# Mus musculus Eif3i, Eukaryotic translation initiation factor 3 subunit I (entries 1 to 232 of 464)

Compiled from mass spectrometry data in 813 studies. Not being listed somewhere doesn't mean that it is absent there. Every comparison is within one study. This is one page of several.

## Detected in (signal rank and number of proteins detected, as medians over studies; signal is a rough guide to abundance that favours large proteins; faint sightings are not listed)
  reticulocytes; #140 of 2000 (1 study)
  immortalized bone marrow-derived macrophages; #240 of 4400 (5 studies, 210 to 460)
  IMG microglial cells; #320 of 7700 (2 studies, 280 to 350)
  posterior presomitic mesoderm; #370 of 7400 (1 study)
  retinal progenitor cells; #300 of 4700 (1 study)
  blood progenitor cells; #400 of 8300 (1 study)
  small cell lung cancer cells; #340 of 5700 (1 study)
  bone marrow inflammatory monocytes; #370 of 6700 (1 study)
  neocortex; #330 of 5100 (1 study)
  somites; #400 of 7500 (1 study)
  Ba/F3 cells; #330 of 4900 (3 studies, 270 to 400)
  preCFU-E bone marrow progenitors; #320 of 4400 (1 study)
  neuroblastoma tumor; #440 of 8200 (2 studies, 420 to 460)
  mIMCD-3 cells; #340 of 5100 (2 studies, 280 to 400)
  anterior presomitic mesoderm; #420 of 7500 (1 study)
  spermatocytes; #420 of 7000 (1 study)
  activated B cells; #450 of 7800 (2 studies, 360 to 530)
  Paneth cells (Mus musculus with Salmonella enterica); #340 of 4600 (1 study)
  pre-B cells; #290 of 3000 (2 studies, 280 to 300)
  immortalized macrophages; #310 of 3400 (2 studies, 210 to 420)
  pluripotent stem cells; #450 of 7000 (1 study)
  spinal cord macrophages; #490 of 8400 (1 study)
  spermatogonia; #420 of 5900 (2 studies, 340 to 490)
  B16-F10 cells; #460 of 7400 (1 study)
  ML-1 cells; #460 of 7000 (1 study)
  AML cells; #410 of 5600 (1 study)
  head; #420 of 5800 (1 study)
  lineage-negative bone marrow cells; #350 of 4000 (1 study)
  Paneth cells; #380 of 4600 (1 study)
  lens fiber cells; #280 of 2300 (1 study)
  cytotoxic T cells; #480 of 6600 (5 studies, 360 to 530)
  kidney medullary cells; #380 of 4200 (1 study)
  iKras PDAC cells; #420 of 5100 (1 study)
  preMegE bone marrow progenitors; #400 of 4200 (1 study)
  BV-2 cells; #490 of 6000 (5 studies, 380 to 610)
  N9 microglia; #510 of 6300 (1 study)
  CD4+ T cells; #520 of 6600 (8 studies, middle half 490 to 760)
  tenocytes; #510 of 6200 (1 study)
  MPC3 cells; #340 of 2500 (1 study)
  BMA3.1A7 cells; #500 of 5500 (1 study)
  Th2 cells; #570 of 7200 (2 studies, 310 to 840)
  Neuro-2a cells; #490 of 5200 (4 studies, 450 to 720)
  CD8+ T cells; #550 of 6500 (15 studies, middle half 420 to 620)
  Hoxb8-FL cells; #360 of 2600 (1 study)
  spinal cord neural stem cells; #520 of 5400 (1 study)
  fibroblasts; #570 of 6400 (2 studies, 550 to 590)
  gastruloids; #510 of 5000 (1 study)
  NSC-34 cells; #580 of 6300 (1 study)
  lung tumor-derived cells; #310 of 1800 (1 study)
  pancreatic epithelial cells; #550 of 5400 (1 study)
  CGR8 cells; #580 of 6000 (1 study)
  NIH-3T3 cells; #490 of 4300 (9 studies, middle half 460 to 780)
  MutuDC cells; #600 of 6400 (1 study)
  osteoclasts; #440 of 3400 (1 study)
  blastocyst; #490 of 4200 (5 studies, 330 to 590)
  embryonic stem cells; #540 of 4900 (26 studies, middle half 450 to 680)
  leukemia stem cells; #600 of 6100 (2 studies, 490 to 710)
  embryo head; #670 of 7400 (1 study)
  pericytes; #550 of 5000 (1 study)
  natural killer cells; #530 of 4600 (2 studies, 510 to 540)
  Hoxb8 progenitor cells; #540 of 4800 (1 study)
  lymph node T cells; #660 of 7000 (1 study)
  bone marrow pro/pre-B cells; #510 of 4200 (1 study)
  embryonic fibroblasts; #550 of 4800 (26 studies, middle half 480 to 780)
  forearm bone; #630 of 6400 (1 study)
  lung adenocarcinoma cells; #590 of 5500 (1 study)
  pancreatic cancer organoids; #580 of 5100 (1 study)
  RAW264.7 cells (Mus musculus with Streptococcus suis); #430 of 2800 (1 study)
  MEF cells; #580 of 5100 (1 study)
  J774A.1 cells; #460 of 3200 (2 studies, 300 to 630)
  activated splenocytes; #590 of 5000 (1 study)
  CLU177 cells; #530 of 4100 (1 study)
  neural stem cells; #500 of 3600 (4 studies, 450 to 540)
  thymus; #740 of 7800 (3 studies, 410 to 1100)
  B16 cells; #630 of 5600 (1 study)
  LLC cells; #640 of 5500 (1 study)
  cardiac outflow tract; #680 of 6200 (1 study)
  spleen T cells; #500 of 3300 (1 study)
  calvaria; #590 of 4600 (1 study)
  LSK hematopoietic stem and progenitor cells; #340 of 1500 (1 study)
  pelvis; #690 of 6100 (1 study)
  round spermatids; #690 of 6100 (2 studies, 580 to 810)
  spleen; #710 of 6300 (12 studies, middle half 600 to 1100)
  hematopoietic progenitor cells; #730 of 6600 (1 study)
  MH22a cells; #710 of 6300 (1 study)
  LM3 cells; #680 of 5800 (1 study)
  lens; #500 of 3100 (2 studies, 460 to 540)
  embryonic cerebral cortex; #720 of 6200 (2 studies, 700 to 740)
  pancreatic cancer cells; #780 of 7100 (1 study)
  T-cell blasts; #590 of 4100 (1 study)
  NCU10K cells; #550 of 3600 (1 study)
  GT1-7 cells; #560 of 3700 (1 study)
  testis; #670 of 5200 (9 studies, middle half 640 to 1100)
  neural progenitor cells; #450 of 2400 (3 studies, 400 to 540)
  dorsal root ganglion; #830 of 7900 (3 studies, 730 to 960)
  paw skin; #780 of 6900 (2 studies, 760 to 800)
  muscle satellite cells; #480 of 2700 (1 study)
  cultured microglia; #790 of 7000 (1 study)
  E0771 cells; #730 of 6000 (1 study)
  naive CD8+ T cells; #660 of 4700 (2 studies, 480 to 840)
  femur; #580 of 3700 (2 studies, 550 to 620)
  tail tendon; #460 of 2300 (1 study)
  CT26 cells; #440 of 2100 (1 study)
  bone marrow monocytes; #620 of 4100 (1 study)
  lung tumor; #690 of 5000 (2 studies, 600 to 780)
  small intestine; #760 of 6000 (2 studies, 490 to 1000)
  pancreas; #690 of 4800 (4 studies, 280 to 910)
  B cells; #770 of 6000 (3 studies, 450 to 1300)
  RIL-175 cells; #430 of 1900 (1 study)
  primary myoblasts; #710 of 5000 (2 studies, 700 to 720)
  C2C12 myoblasts; #420 of 1700 (1 study)
  large intestine; #860 of 7300 (1 study)
  Hoxb8-derived macrophages; #730 of 5100 (2 studies, 720 to 730)
  TtT/GF cells; #450 of 2000 (1 study)
  preosteoclasts; #760 of 5600 (1 study)
  podocytes; #760 of 5500 (2 studies, 560 to 960)
  Pfa1 embryonic fibroblasts; #450 of 1900 (1 study)
  activated T cells; #500 of 2300 (1 study)
  C2C12 cells; #810 of 6100 (2 studies, 720 to 910)
  ovary; #870 of 6900 (2 studies, 670 to 1100)
  AML12 cells; #680 of 4100 (3 studies, 450 to 740)
  reprogrammed hepatocytes; #670 of 3800 (1 study)
  RAW264.7 cells; #670 of 3800 (6 studies, 520 to 1200)
  cortical neurons; #810 of 5500 (7 studies, 480 to 1600)
  primary neurons; #1000 of 9200 (1 study)
  MIN6 cells; #820 of 5600 (2 studies, 370 to 1300)
  monocytic MDSCs; #470 of 1900 (1 study)
  forebrain excitatory neurons; #750 of 4700 (1 study)
  cortical neurons (Mus musculus with West Nile virus); #770 of 4800 (1 study)
  skin fibroblasts; #810 of 5400 (1 study)
  cancer-associated fibroblasts; #830 of 5500 (1 study)
  T cells; #810 of 5100 (4 studies, 570 to 1000)
  peritoneal macrophages; #940 of 6800 (1 study)
  pancreatic islets; #860 of 5700 (6 studies, 470 to 1100)
  pancreatic beta cells; #600 of 2700 (2 studies, 94 to 1100)
  cortical cultures (Mus musculus with Human alphaherpesvirus 1); #740 of 4100 (1 study)
  activated CD4+ T cells; #780 of 4600 (2 studies, 670 to 900)
  intestinal organoids; #780 of 4600 (3 studies, 660 to 1100)
  visceral adipose tissue; #930 of 6300 (2 studies, 890 to 970)
  glomeruli; #1200 of 9700 (1 study)
  subcutaneous adipose tissue; #950 of 6200 (2 studies, 930 to 960)
  gonadal adipose tissue; #970 of 6400 (1 study)
  naive CD4+ T cells; #750 of 3800 (3 studies, 710 to 770)
  cortical cultures; #800 of 4200 (1 study)
  stomach; #1100 of 7700 (3 studies, 850 to 1300)
  morula; #610 of 2400 (4 studies, 440 to 690)
  Hepa 1-6 cells; #970 of 6100 (2 studies, 970 to 980)
  cortical thymic epithelial cells; #680 of 2900 (1 study)
  spleen B cells; #970 of 5900 (2 studies, 960 to 990)
  bone marrow; #850 of 4400 (4 studies, 510 to 900)
  embryo; #930 of 5400 (2 studies, 410 to 1500)
  MII oocytes; #920 of 5200 (3 studies, 880 to 1100)
  submandibular gland; #790 of 3900 (1 study)
  Pfa1 cells; #810 of 4100 (1 study)
  bEnd.3 cells; #930 of 5300 (2 studies, 730 to 1100)
  oocytes and preimplantation embryos; #650 of 2600 (1 study)
  J774A.1 cells (Mus musculus with Mycobacterium smegmatis); #260 of 430 (1 study)
  cortical astrocytes; #1000 of 6500 (1 study)
  cochlea; #460 of 1300 (1 study)
  bone marrow-derived dendritic cells; #700 of 2900 (2 studies, 570 to 820)
  mammary tumor cells; #680 of 2800 (2 studies, 290 to 1100)
  diaphragm; #1000 of 6100 (1 study)
  peritoneal exudate cells; #910 of 4700 (1 study)
  thoracic aorta; #1200 of 7900 (1 study)
  liver sinusoidal endothelial cells; #1100 of 6500 (1 study)
  marginal zone B cells; #930 of 4900 (1 study)
  late 1-cell embryo; #970 of 5200 (2 studies, 900 to 1000)
  splenic marginal zone B cells; #940 of 4900 (1 study)
  γδT17 cells; #1000 of 6100 (1 study)
  epididymal white adipose tissue; #930 of 4800 (5 studies, 400 to 1300)
  Y1 cells; #790 of 3400 (1 study)
  colon crypt stem cells; #540 of 1600 (1 study)
  cecum; #890 of 4200 (1 study)
  calvarial osteoblasts; #960 of 4800 (1 study)
  bone marrow-derived dendritic cells (Mus musculus with Murine coronavirus); #700 of 2600 (1 study)
  alveolar macrophages; #880 of 4000 (1 study)
  hippocampal neurons; #1200 of 7300 (2 studies, 1000 to 1400)
  late 2-cell embryo; #1000 of 5200 (2 studies, 820 to 1200)
  germinal vesicle oocytes; #850 of 3800 (2 studies, 800 to 900)
  lymph node fibroblastic reticular cells; #730 of 2800 (1 study)
  blood basophils; #850 of 3700 (1 study)
  3T3-L1 adipocytes; #760 of 3000 (1 study)
  nucleus pulposus; #910 of 4300 (1 study)
  back skin; #850 of 3600 (1 study)
  bone marrow-derived macrophages; #850 of 3600 (13 studies, middle half 680 to 960)
  muscle stem cells; #1100 of 5900 (2 studies, 970 to 1200)
  midbrain; #1000 of 5100 (1 study)
  spinal cord stem cell cultures; #1000 of 4900 (1 study)
  C2C12 myotubes; #890 of 3700 (4 studies, 540 to 1400)
  inhibitory forebrain neurons; #900 of 3800 (1 study)
  colon; #850 of 3300 (12 studies, middle half 720 to 1100)
  colon (Mus musculus with Citrobacter rodentium); #1000 of 4700 (1 study)
  lung; #1100 of 5700 (19 studies, middle half 1000 to 1400)
  bone marrow-derived macrophages (Mus musculus with Mycobacterium avium); #690 of 2100 (1 study)
  oocytes; #790 of 2800 (6 studies, 310 to 1100)
  bone marrow neutrophils; #950 of 4000 (3 studies, 920 to 980)
  type II pneumocytes; #600 of 1600 (1 study)
  cardiac endothelial cells; #700 of 2100 (1 study)
  jejunum; #1100 of 5400 (3 studies, 950 to 1200)
  splenic red pulp macrophages; #1200 of 6400 (1 study)
  cecal submucosal edema; #700 of 2100 (1 study)
  cortico-hippocampal neurons; #950 of 3800 (1 study)
  alveolar type 2 cells; #940 of 3700 (1 study)
  granulosa cells; #880 of 3200 (1 study)
  macrophages; #1200 of 5500 (2 studies, 680 to 1600)
  mesangial cells; #920 of 3500 (1 study)
  colon absorptive progenitor cells; #640 of 1600 (1 study)
  cornea; #540 of 1100 (1 study)
  peritoneal mast cells; #1100 of 4700 (1 study)
  KPK cells; #980 of 3700 (1 study)
  glomerular endothelial cells; #1000 of 4000 (1 study)
  microglia; #1200 of 5600 (10 studies, middle half 820 to 1300)
  full-grown oocytes; #770 of 2200 (1 study)
  colon secretory progenitor cells; #560 of 1100 (1 study)
  hematopoietic stem cells; #660 of 1500 (3 studies, 400 to 770)
  muscle-tendon junction; #980 of 3400 (1 study)
  Hoxb8-derived neutrophils; #1100 of 3900 (1 study)
  EpH4 cells; #720 of 1800 (1 study)
  splenic CD4+ T cells; #690 of 1700 (1 study)
  neural retina; #1300 of 6200 (2 studies, 1300 to 1400)
  sublingual gland; #1100 of 3900 (1 study)
  colon epithelial cells; #1200 of 4700 (5 studies, 520 to 2100)
  kidney glomerulus; #1600 of 8800 (1 study)
  hippocampal CA pyramidal cell layer; #1000 of 3800 (1 study)
  intestinal epithelial cells; #1500 of 7300 (1 study)
  flexor digitorum brevis muscle; #700 of 1700 (1 study)
  lacrimal gland; #660 of 1500 (1 study)
  forebrain; #1500 of 7600 (1 study)
  dorsal root ganglion macrophages; #750 of 1900 (1 study)
  hepatoma cells; #1600 of 8600 (1 study)
  liver; #1200 of 4800 (91 studies, middle half 990 to 1400)
  KP-1 cells; #1100 of 3600 (1 study)